# Sphk2 Sphingosine kinase 2, Mus musculus

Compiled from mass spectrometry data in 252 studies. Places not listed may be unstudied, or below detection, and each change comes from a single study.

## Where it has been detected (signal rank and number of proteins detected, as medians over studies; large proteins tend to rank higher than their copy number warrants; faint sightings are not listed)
- distal colon | rank 1700 of 6000 (1 study)
- proximal colon | rank 1700 of 5900 (1 study)
- induced regulatory T cells | rank 1400 of 3800 (1 study)
- bone marrow-derived macrophages | rank 1900 of 5600 (10 studies, middle half 1500 to 3200)
- ileum | rank 2000 of 6100 (1 study)
- cultured microglia | rank 2200 of 7000 (1 study)
- jejunum | rank 2400 of 7600 (2 studies, 1400 to 3300)
- osteoclasts | rank 1600 of 3400 (1 study)
- bone marrow-derived macrophages (Mus musculus with Mycobacterium avium) | rank 1300 of 2100 (1 study)
- pancreatic islets | rank 2800 of 8400 (3 studies, 2500 to 2900)
- dentate gyrus | rank 2100 of 4700 (1 study)
- colon | rank 2700 of 7500 (5 studies, 2500 to 4600)
- intestinal crypts | rank 1900 of 3800 (2 studies, 1800 to 2000)
- peritoneal macrophages | rank 2600 of 6800 (1 study)
- hippocampal neurons | rank 2800 of 7300 (2 studies, 2100 to 3500)
- subcutaneous white adipose tissue | rank 2700 of 6900 (2 studies, 2700 to 2800)
- liver-recruited macrophages | rank 2200 of 4600 (1 study)
- adipose tissue | rank 2700 of 6500 (1 study)
- BV-2 cells | rank 2400 of 5300 (2 studies, 1500 to 3300)
- nucleus accumbens | rank 2500 of 5400 (1 study)
- liver | rank 2700 of 5700 (52 studies, middle half 2200 to 3200)
- intestinal organoids | rank 2600 of 5300 (2 studies, 2000 to 3200)
- spinal cord macrophages | rank 3200 of 8400 (1 study)
- gonadal white adipocytes | rank 3100 of 7600 (1 study)
- lung neutrophils | rank 2300 of 4200 (1 study)
- primary neurons | rank 3500 of 9200 (1 study)
- preosteoclasts | rank 2700 of 5600 (1 study)
- cerebellum | rank 3100 of 6900 (3 studies, 1300 to 3800)
- immortalized bone marrow-derived macrophages | rank 2200 of 3500 (3 studies, 2000 to 3900)
- RAW264.7 cells | rank 2900 of 5700 (2 studies, 2600 to 3100)
- podocytes | rank 3300 of 7400 (1 study)
- primary myoblasts | rank 3000 of 6000 (1 study)
- testis | rank 3300 of 7200 (5 studies, 1900 to 4700)
- olfactory bulb | rank 2300 of 3600 (1 study)
- hippocampus | rank 3100 of 6300 (14 studies, middle half 2500 to 3400)
- alveolar macrophages | rank 2500 of 4000 (1 study)
- IMG microglial cells | rank 3500 of 7700 (2 studies, 3300 to 3700)
- sperm | rank 2600 of 4200 (1 study)
- hypothalamus | rank 3300 of 6700 (4 studies, 2600 to 4700)
- splenic red pulp macrophages | rank 3200 of 6400 (1 study)
- intestine | rank 3500 of 7600 (3 studies, 2300 to 4600)
- intestinal epithelial cells | rank 3400 of 7300 (1 study)
- AML cells | rank 3100 of 5600 (1 study)
- corpus callosum | rank 2900 of 5100 (2 studies, 2900 to 3000)
- activated B cells | rank 3600 of 7800 (2 studies, 2800 to 4400)
- C2C12 cells | rank 3500 of 7200 (1 study)
- microglia | rank 3400 of 6700 (2 studies, 3000 to 3800)
- brain | rank 3200 of 6100 (21 studies, middle half 2800 to 3900)
- activated CD4+ T cells | rank 2900 of 4800 (1 study)
- hepatocytes | rank 3400 of 6600 (3 studies, 1700 to 4900)
- epididymal white adipose tissue | rank 3500 of 6700 (2 studies, 2700 to 4200)
- thymus | rank 3700 of 7900 (2 studies, 3600 to 3900)
- quadriceps muscle | rank 2700 of 4000 (1 study)
- round spermatids | rank 3100 of 5200 (1 study)
- bone marrow neutrophils | rank 2800 of 4200 (1 study)
- Hoxb8-derived neutrophils | rank 2700 of 3900 (1 study)
- small intestine | rank 3400 of 6000 (2 studies, 3200 to 3600)
- γδT17 cells | rank 3400 of 6100 (1 study)
- liver endothelial cells | rank 2800 of 4100 (1 study)
- frontal cortex | rank 2900 of 4200 (1 study)
- stomach | rank 3900 of 7700 (3 studies, 3200 to 4300)
- Paneth cells (Mus musculus with Salmonella enterica) | rank 3000 of 4600 (1 study)
- glomerulus | rank 3900 of 7400 (2 studies, 2100 to 5600)
- pancreas | rank 3900 of 7400 (2 studies, 3800 to 4000)
- CD8+ T cells | rank 3700 of 6800 (6 studies, 1800 to 4800)
- pancreatic cancer cells | rank 3900 of 7100 (1 study)
- dorsal root ganglion | rank 4300 of 8800 (2 studies, 4200 to 4400)
- large intestine | rank 3900 of 7300 (1 study)
- cerebral cortex | rank 3800 of 7000 (5 studies, 3400 to 4800)
- brain endothelial cells | rank 3900 of 7200 (1 study)
- gastric epithelial cells | rank 3000 of 4400 (1 study)
- kidney | rank 3800 of 6700 (10 studies, middle half 3200 to 4500)
- Paneth cells | rank 3200 of 4600 (1 study)
- pericytes | rank 3300 of 5000 (1 study)
- thalamus | rank 4400 of 8800 (1 study)
- Th2 cells | rank 4000 of 7200 (1 study)
- small intestine epithelium | rank 3300 of 4900 (1 study)
- striatum | rank 3800 of 6500 (2 studies, 3300 to 4400)
- visceral adipose tissue | rank 4500 of 8700 (1 study)
- lung | rank 4100 of 7400 (6 studies, 2300 to 4600)
- subcutaneous adipose tissue | rank 4500 of 8700 (1 study)
- paw skin | rank 4000 of 6900 (2 studies, 3700 to 4400)
- J774A.1 cells | rank 3800 of 5900 (1 study)
- blood myeloid cells | rank 3800 of 6000 (1 study)
- T cells | rank 4200 of 7400 (1 study)
- brown adipose tissue | rank 4400 of 7900 (1 study)
- glomeruli | rank 4900 of 9700 (1 study)
- embryonic stem cells | rank 4100 of 6800 (4 studies, 3300 to 4900)
- embryonic fibroblasts | rank 4700 of 8800 (3 studies, 3100 to 5000)
- MutuDC cells | rank 4100 of 6400 (1 study)
- embryonic cerebral cortex | rank 4000 of 6200 (2 studies, 3500 to 4500)
- kidney glomerulus | rank 4800 of 8800 (1 study)
- neuroblastoma tumor | rank 4700 of 8200 (2 studies, 4000 to 5300)
- cortex | rank 4200 of 6700 (1 study)
- colon epithelial cells | rank 4400 of 7300 (2 studies, 4300 to 4500)
- spleen | rank 4700 of 8300 (5 studies, 3100 to 6200)
- sciatic nerve | rank 4400 of 7000 (3 studies)
- CD4+ T cells | rank 4400 of 6600 (4 studies, 3800 to 5300)
- cytotoxic T cells | rank 4400 of 6800 (3 studies, 3500 to 4700)
- liver sinusoidal endothelial cells | rank 4500 of 6500 (1 study)
- lung fibroblasts | rank 4700 of 7100 (1 study)
- B cells | rank 4700 of 7000 (2 studies, 4200 to 5200)
- cortical neurons | rank 4700 of 6900 (3 studies, 3200 to 5500)
- hematopoietic progenitor cells | rank 4600 of 6600 (1 study)
- bone marrow | rank 5000 of 7600 (2 studies, 4100 to 5900)
- Hepa 1-6 cells | rank 5100 of 7800 (1 study)
- fibroblasts | rank 5200 of 7900 (1 study)
- thoracic aorta | rank 5300 of 7900 (1 study)
- hepatoma cells | rank 5800 of 8600 (1 study)

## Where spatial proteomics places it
- cytoplasm | liver

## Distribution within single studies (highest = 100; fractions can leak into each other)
- cultured microglia 100, BV-2 cells 43, microglia 9

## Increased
- LPS + IL-4 stimulation vs naive — primary B cells from mouse lymph nodes, activated in culture — 2.6× (n=3)
- Compound 27 Elovl1 inhibitor (5 days) vs vehicle — cytoplasmic fraction of bone marrow cells from INR leukemic mice co-cultured with bone marrow endothelial cells — 1.5× (n=3)
- LPS (24 h) vs untreated, wild type — bone marrow-derived macrophages from mice — 2.6× (n=3)
- LPS (48 h) vs untreated, wild type — bone marrow-derived macrophages from mice — 2.7× (n=3)
- 4 weeks vs 1 week of age — brain of C57BL/6J mice — 1.5× (n=9)
- Usp30 knockout vs wild type, IL-2 maintained — in vitro activated cytotoxic T lymphocytes from mouse, maintained in IL-2 — 1.9× (n=4)
- Usp30 knockout vs wild type, both restimulated with anti-CD3 for 4.5 h — in vitro activated cytotoxic T lymphocytes from mouse, maintained in IL-2 — 1.9× (n=4)
- Usp30 knockout vs wild type, both restimulated with anti-CD3 for 4.5 h plus cycloheximide — in vitro activated cytotoxic T lymphocytes from mouse, maintained in IL-2 — 1.6× (n=4)
- medium from Atg7 knockout adipocytes vs medium from wild type adipocytes, both on high-fat diet — medium conditioned for 24 h by gonadal white adipose tissue adipocytes from high-fat-diet-fed mice — 1.6× (n=4)
- day 4 neutrophils vs day 0 progenitors, control cells — neutrophils differentiated from mouse Hoxb8 cells for 4 days vs mouse Hoxb8 cell-derived progenitors, before differentiation — 5.6× (n=3)
- Pam3CSK4 priming then transfected Kdo2-lipid A vs untreated — immortalized bone-marrow-derived macrophages from mice — 1.9× (n=3)
- differentiated enterocyte-like state (Wnt inhibition with IWP-2) vs crypt-like state (Wnt stimulation with CHIR99021) — mini-gut organoids grown from mouse Lgr5+ intestinal stem cells in Matrigel — 2.4× (n=3)
- differentiated (Wnt inhibition, IWP-2) vs crypt-like (Wnt stimulation, CHIR99021) — mini-gut organoids grown in Matrigel from mouse Lgr5+ intestinal stem cells — 2.4× (n=3)
- Mycobacterium tuberculosis infection (MOI 5, 24 h) vs uninfected — J774.2 mouse macrophage cells — 1.7× (n=3)
- 4 weeks vs 1 week of age — kidney of C57BL/6J mice — 1.6× (n=10)
- ethanol vs untreated, in wild-type cells — mouse kidney medullary (KM) cells — quantified only in WT EtOH (n=3)
- Neisseria OMVs (50 µg/mL, 24 h) vs PBS — mouse macrophages in culture — 1.8× (n=3)
- IgE and IL-33 vs untreated — cultured primary mouse mast cells — 1.7× (n=4)
- IFN-γ and LPS (24 h) vs untreated — mouse RAW264.7 macrophage cell line — 2.5× (n=3, technical repeats)
- old vs young — back skin of mice — 1.5× (n=4)
- Mov10l1 conditional knockout vs littermate control — testes of adult mice — 2× (n=5)
- NHWD870 (4 mg/kg, 3 weeks) vs untreated — testis of six-week-old male C57 mice — 1.4× (n=3)

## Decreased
- activated vs naive — primary B cells from mouse lymph nodes — 1.7× (n=3)
- DSS colitis day 10 vs healthy — decellularized extracellular matrix of colon from mice — 2.2× (n=5)
- DSS colitis day 80 vs healthy — decellularized extracellular matrix of colon from mice — 2.2× (n=5)
- wild-type C. rodentium-attached cells (6 dpi) vs uninfected — EpCAM+ colonic epithelial cells sorted from distal colon of C57BL/6 mice — 2.6× (n=3)
- CRM12 C. rodentium-attached cells (6 dpi) vs uninfected — EpCAM+ colonic epithelial cells sorted from distal colon of C57BL/6 mice — 2.6× (n=3)
- extracellular lipid IVa vs extracellular Kdo2-lipid A (1 ng/mL, 24 h) — immortalized bone-marrow-derived macrophages from mice — 4.1× (n=3)
- LPS (6 h) vs untreated — immortalized mouse macrophages (wild type) — 3.8× (n=3)
- LPS (6 h) vs untreated, in MARCKS knockout cells — immortalized mouse macrophages with CRISPR MARCKS knockout — 2.3× (n=3)
- LPS (24 h) vs untreated, in MARCKS knockout cells — immortalized mouse macrophages with CRISPR MARCKS knockout — 1.9× (n=3)
- wild-type Citrobacter rodentium infection vs uninfected — intestinal epithelial cells isolated from the colon of mice — 1.3× (n=2)
- late 1-cell embryo vs MII oocyte — mouse oocytes and preimplantation embryos — 1.7× (n=3)
- low arginine vs normal arginine medium, both with GCN2iB — mouse MBEC4 brain microvascular endothelial cells — 1.6× (n=3)
- postnatal day 10 vs day 5 — oocytes isolated from mouse ovaries — 1.6× (n=6)
- round spermatids vs late diplotene spermatocytes — sorted male germ cells from mouse testis — 1.9× (n=3)
- zygotene vs leptotene spermatocytes — sorted male germ cells from mouse testis — 2× (n=3)
- young plasma sEV injection vs PBS injection — testis of 21-month-old male C57BL/6J mice — 1.5× (n=4)

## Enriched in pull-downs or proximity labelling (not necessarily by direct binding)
- poly-dG pull-down vs poly-dA pull-down — biotin-poly-dG (15-mer) pull-downs from brain lysate of 16-week-old C57BL/6J mice vs biotin-poly-dA (15-mer) pull-downs from brain lysate of 16-week-old C57BL/6J mice — quantified only in poly-dG (n=2)

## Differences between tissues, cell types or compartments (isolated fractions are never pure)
- kidney vs liver, ZT4 — Mus musculus nuclear extract — 1.8× lower (n=3)
- kidney vs liver, ZT7 — Mus musculus nuclear extract — 1.9× lower (n=3)
- liver vs brain — Mus musculus — 1.6× higher (n=2)
- lung vs liver, ZT7 — Mus musculus nuclear extract — 2.1× lower (n=3)
- lung vs liver, ZT10 — Mus musculus nuclear extract — 2.1× lower (n=3)

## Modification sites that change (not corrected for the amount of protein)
- S364 phosphorylation (Q9JIA7): Ybx1 shRNA knockdown vs non-targeting shRNA — mouse Ba/F3 pro-B cells expressing JAK2 V617F — 1.6× higher (n=4)
- S379 phosphorylation (Q9JIA7): insulin (100 nM, 10 min) vs no insulin, in control cells — mouse 3T3-L1 adipocytes differentiated in culture — 2.6× higher (n=6)
- S379 phosphorylation (Q9JIA7): insulin (100 nM, 10 min) vs no insulin, in dexamethasone-treated cells — mouse 3T3-L1 adipocytes differentiated in culture — 3.2× higher (n=4)
- S379 phosphorylation (Q9JIA7): insulin (100 nM, 10 min) vs no insulin, in TNF-treated cells — mouse 3T3-L1 adipocytes differentiated in culture — 2.4× higher (n=4)
- S379 phosphorylation (Q9JIA7): insulin (100 nM, 10 min) vs no insulin, in MPQ-treated cells — mouse 3T3-L1 adipocytes differentiated in culture — 3× higher (n=4); this study has 4 more such comparisons